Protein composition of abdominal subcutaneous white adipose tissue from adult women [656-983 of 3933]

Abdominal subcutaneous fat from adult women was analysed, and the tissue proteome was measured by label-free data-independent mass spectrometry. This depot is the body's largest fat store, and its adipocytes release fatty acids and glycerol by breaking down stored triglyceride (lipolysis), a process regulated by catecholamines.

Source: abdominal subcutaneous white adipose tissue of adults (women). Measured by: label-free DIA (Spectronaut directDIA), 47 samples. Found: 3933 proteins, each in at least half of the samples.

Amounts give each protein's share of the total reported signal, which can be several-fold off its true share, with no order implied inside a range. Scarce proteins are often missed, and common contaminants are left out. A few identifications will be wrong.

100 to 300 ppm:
- ACAA1
- ACADL
- ACADM
- ACAT2
- ACOT13
- ACOX1
- ACSS3
- ACTR1A
- ACY1
- ACYP2
- ADI1
- AIFM1
- AKAP12
- ALDH16A1
- ALDH1L1
- ALDH7A1
- AMBP
- ANP32B
- ANXA7
- AP2B1
- AP2M1
- APEH
- APOA2
- APOB
- APOD
- ARL3
- ARL6IP5
- ARPC2
- ARPC5L
- ATP5MJ
- ATP5PD
- B2M
- BCAT2
- BNIP2
- BST1
- CA3
- CALU
- CAND1
- CCT2
- CCT3
- CCT5
- CDC42
- CKB
- CKM
- CLIC1
- CLIC4
- CLPTM1L
- CNTFR
- COL2A1
- COLGALT1
- COPB1
- COX5A
- COX7C
- CREG1
- CUTA
- DDB1
- DDX1
- DDX3X
- DDX5
- DERL1
- DHRS7
- DIAPH2
- DMD
- DMTN
- DNA2
- DNAJC11
- DPP3
- DYNC1LI2
- DYSF
- ECH1
- ECHDC1
- EEA1
- EHHADH
- EIF3E
- EIF3F
- EIF3H
- EIF3I
- EIF4A1
- ENOPH1
- EPB41
- EPB42
- EPRS1
- ERMP1
- ERP29
- ETF1
- F11R
- F13A1
- FDPS
- FKBP1A
- FKBP2
- FLNB
- FLOT2
- G3BP1
- GARS1
- GART
- GC
- GFPT1
- GLIPR2
- GNA11
- GNAI1
- GOT2
- GPX3
- GSR
- GSTT1
- GYG1
- H2AC21
- HARS1
- HK1
- HLA-C
- HM13
- HMGB2
- HMOX2
- HNRNPH1
- HNRNPR
- HNRNPU
- HP1BP3
- HRG
- HSD17B10
- HSD17B11
- HSDL2
- HSPA12B
- HSPA9
- IARS1
- IARS2
- IFITM3
- IGLV3-21
- ILVBL
- IMPA1
- IPO5
- ISOC1
- ITGAV
- ITIH2
- ITIH4
- KPNB1
- LAMB1
- LANCL1
- LASP1
- LDAH
- LIN7A
- LMAN2
- LRPPRC
- LRRC47
- LRRC59
- LTA4H
- MAPK1
- ME3
- MEST
- MGST3
- MLEC
- MMRN2
- MMUT
- MPO
- MPST
- MRAS
- MRPL58
- MT-CO2
- MYH14
- MYL9
- NAMPT
- NAP1L4
- NDUFA4
- NDUFA7
- NDUFAB1
- NDUFB4
- NDUFS3
- NDUFS5
- NDUFV2
- NFU1
- NHLRC2
- NIPSNAP3A
- NNT
- NOL3
- NPEPPS
- OCIAD1
- OPA1
- PAFAH1B3
- PARVB
- PCBD1
- PCK2
- PDCD5
- PDHA1
- PDIA6
- PDLIM7
- PECAM1
- PGLS
- PLEK
- PLS3
- PON2
- POP1
- PPP1R7
- PRTN3
- PSMB10
- PSMB4
- PSMB8
- PSMC3
- PSMC4
- PSMD14
- PSMD5
- PSME1
- PTGES3
- RAB14
- RAB18
- RAB1A
- RABL3
- RAD23A
- RALB
- RARS1
- RBP7
- RER1
- RETREG3
- RGPD8/RGPD5
- RHOA
- RPA2
- RPL13
- RPL18A
- RPL3
- RPL36
- RPL5
- RPLP2
- RPS12
- RPS13
- RPS19
- RPS3
- RPS7
- S100A12
- S100B
- SAA4
- SAMHD1
- SCD
- SEC22B
- SEC23A
- SEC31A
- SERPINC1
- SERPINF2
- SGCE
- SLC16A1
- SLC25A11
- SLC25A24
- SNX9
- SPARC
- STBD1
- STIP1
- STOM
- STUB1
- STX5
- STXBP1
- STXBP3
- SUOX
- SYNE3
- THBS1
- TMEM33
- TMOD3
- TMX3
- TMX4
- TST
- TUBA1C
- UBXN1
- UFL1
- UQCRC1
- VAT1
- VPS35
- VWF
- XRCC5
- ZW10

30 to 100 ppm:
- ABCB8
- ARMT1
- BTN3A1
- COPG1
- CRAT
- CTNNA1
- CUL3
- CYB5R1
- CYFIP1
- CYGB
- DNM2
- ECI1
- EEF1E1
- ETFA
- FAHD2A
- GGT5
- GPT
- GSPT1
- GSTK1
- GYG2
- GYS1
- HACD2
- HBZ
- HYOU1
- IGLV8-61
- KHSRP
- LSS
- LYPLA1
- ME2
- MECP2
- MINPP1
- MRPL1
- MYH10
- NDUFA10
- NDUFA9
- NDUFB1
- NPTN
- NRAS
- NRM
- PAICS
- PAK2
- PCBP2
- PCCA
- PCCB
- PDCD6IP
- PEBP1
- PLCD1
- POFUT1
- PTBP1
- RBM4
- RPIA
- RPL22
- SAA1
- SCO1
- SEPTIN10
- SEPTIN9
- SLC25A10
- SLC27A1
- SPCS2
- STRN
- TMED9
- TMT1A
- TWF2
- VDAC3